Title: fabR (HTH-type transcriptional repressor FabR) in Escherichia coli

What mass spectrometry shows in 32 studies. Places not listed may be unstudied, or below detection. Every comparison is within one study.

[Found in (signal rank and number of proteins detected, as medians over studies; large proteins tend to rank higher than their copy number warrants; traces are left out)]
biofilm; no. 870 of 2400 (1 study)
cultured cells; no. 1100 of 1900 (26 studies, middle half 890 to 1300)
cultured cells (Escherichia coli with Escherichia phage hildybeyeler); no. 1300 of 2400 (1 study)
cultured cells (Escherichia coli with Piromyces finnis); no. 1100 of 1600 (1 study)
cultured cells (Escherichia coli with Escherichia virus T7); no. 1900 of 2700 (1 study)

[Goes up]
Escherichia coli K-12 cells growing in LB | 90 min outgrowth vs stationary phase (0 min) | 4.8x (n=2)
Escherichia coli K-12 MG1655 cells grown in Gutnick minimal medium and nitrogen-starved for 24 h | hfq deletion vs wild type | 1.4x (n=3)

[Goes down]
Escherichia coli K-12 cells | editing-deficient IleRS vs wild-type IleRS, both with clpB deletion and valine added | 1.8x (n=4)
Escherichia coli K-12 cells | editing-deficient IleRS vs wild-type IleRS, both with clpB deletion and norvaline added | 1.6x (n=4)

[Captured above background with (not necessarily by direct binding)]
soluble lysate of Escherichia coli on Ni-NTA columns | Resc4 pull-down vs column without bait | 3.5x (n=2)